## nop58 – Nucleolar protein 58 in Schizosaccharomyces pombe [Q9P7S7]

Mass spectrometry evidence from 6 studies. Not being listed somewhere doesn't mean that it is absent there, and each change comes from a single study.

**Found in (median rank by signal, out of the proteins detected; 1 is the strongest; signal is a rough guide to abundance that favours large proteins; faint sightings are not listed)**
  cultured cells: no. 460 of 1800 (4 studies, 250 to 650)

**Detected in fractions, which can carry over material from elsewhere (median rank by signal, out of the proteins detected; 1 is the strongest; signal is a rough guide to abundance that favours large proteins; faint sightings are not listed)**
  cultured cells, culture medium: no. 520 of 2800 (1 study)

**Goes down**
  thiamine (3 h, slp1 repression) vs no thiamine (3 h) [fission yeast p41-nmt1:slp1 cells grown in EMM]: 1.7x (n=4)
  thiamine (4 h, slp1 repression) vs 0 h [fission yeast p41-nmt1:slp1 cells grown in EMM]: 1.9x (n=4)
  thiamine (6 h, slp1 repression) vs 0 h [fission yeast p41-nmt1:slp1 cells grown in EMM]: 1.9x (n=4)
  phosphate-free medium for 4 h vs before starvation [Schizosaccharomyces pombe whole-cell lysates]: 1.4x
  phosphate-free medium for 8 h vs before starvation [Schizosaccharomyces pombe whole-cell lysates]: 1.6x
  phosphate-free medium for 12 h vs before starvation [Schizosaccharomyces pombe whole-cell lysates]: 1.8x
  phosphate-free medium for 24 h vs before starvation [Schizosaccharomyces pombe whole-cell lysates]: 1.8x
  phosphate starvation for 12 h vs phosphate-replete medium [culture medium of Schizosaccharomyces pombe cells grown in defined synthetic medium for 12 h]: 1.9x (n=3)